**Rattus norvegicus CCN family member 1 (Ccn1) [Q9ES72]**

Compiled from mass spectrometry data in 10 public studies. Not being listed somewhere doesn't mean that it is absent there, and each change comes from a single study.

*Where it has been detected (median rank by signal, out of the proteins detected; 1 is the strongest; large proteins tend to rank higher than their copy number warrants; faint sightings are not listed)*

- RCS cells; rank 610 of 3400 (1 study)
- cardiac fibroblasts; rank 1400 of 2800 (1 study)
- astrocytes; rank 2000 of 3700 (1 study)
- cardiomyocytes; rank 2400 of 4700 (2 studies, 2100 to 2700)
- bone marrow mesenchymal stromal cells; rank 3100 of 7300 (1 study)
- atrial cardiomyocytes; rank 2700 of 4400 (1 study)

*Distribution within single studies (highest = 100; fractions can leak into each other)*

- microvascular fragment spheroids 100, tumor cell spheroids 17, angiotumoroids 7

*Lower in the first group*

- angiotumoroids of primary rat breast tumor cells co-cultured with adipose-derived microvascular fragments in low-attachment culture vs spheroids of rat adipose-derived microvascular fragments grown in low-attachment culture; angiotumoroid (tumor cells plus microvascular fragments) vs microvascular fragment spheroid: 13x (n=4)
- primary cells from DMBA-induced mammary tumours of female Wistar rats, expanded in culture; 3D spheroid culture vs 2D monolayer culture: 1.8x (n=5)
- rat RCS chondrosarcoma cells; Torin1 vs untreated, wild type: 1.8x (n=4)

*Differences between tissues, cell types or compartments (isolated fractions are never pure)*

- Rattus norvegicus; cardiac fibroblasts vs cardiomyocytes: 5.2x higher (n=3)
- femoral bone tissue of rats; defect callus with scaffold vs contralateral bone, diabetic rats, 21 days: 1.5x higher (n=4)